## Host proteins co-purifying with the influenza A virus polymerase in infected ANP32-deficient human haploid cells

Human haploid cells lacking the host ANP32 proteins were infected with influenza A/PR8 virus whose PB2 polymerase subunit carries a FLAG tag, and the polymerase was pulled down with anti-FLAG beads, against untagged virus as background. ANP32 proteins are host factors needed by the influenza polymerase to replicate the viral genome. Without them the polymerase can still transcribe viral mRNAs but cannot replicate, so these pull-downs capture the polymerase mainly engaged in transcription.

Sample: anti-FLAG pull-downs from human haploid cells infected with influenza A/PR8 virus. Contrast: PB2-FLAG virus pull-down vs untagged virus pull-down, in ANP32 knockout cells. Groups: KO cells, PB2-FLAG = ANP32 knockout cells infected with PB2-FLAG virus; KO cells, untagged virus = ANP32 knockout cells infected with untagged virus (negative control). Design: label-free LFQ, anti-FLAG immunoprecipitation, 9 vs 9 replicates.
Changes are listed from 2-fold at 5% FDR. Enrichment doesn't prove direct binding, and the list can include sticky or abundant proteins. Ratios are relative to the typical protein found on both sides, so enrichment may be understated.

Of 1782 proteins compared, 8 were enriched.

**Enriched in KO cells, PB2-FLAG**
gene,description,organism,fold_change,replicates_agreeing
PB2,Polymerase basic protein 2,Influenza A virus,6300×,9/9
PA,Polymerase acidic protein,Influenza A virus,1100×,9/9
PB1,RNA-directed RNA polymerase catalytic subunit,Influenza A virus,1000×,9/9
MAGED1,Melanoma-associated antigen D1,Homo sapiens,3.7×,9/9
POLR2A,DNA-directed RNA polymerase II subunit RPB1,Homo sapiens,3.3×,9/9
NP,Nucleoprotein,Influenza A virus,2.9×,9/9
POLR2B,DNA-directed RNA polymerase II subunit RPB2,Homo sapiens,2.3×,9/9
POLR2C,DNA-directed RNA polymerase II subunit RPB3,Homo sapiens,2.1×,9/9

The three polymerase subunits dominate the enrichment, and their very large folds reflect near-undetectable levels in the untagged-virus background rather than a precise ratio. Host RNA polymerase II subunits co-purify, consistent with the polymerase's reliance on cellular Pol II for transcription. MAGED1 is also enriched with the bait.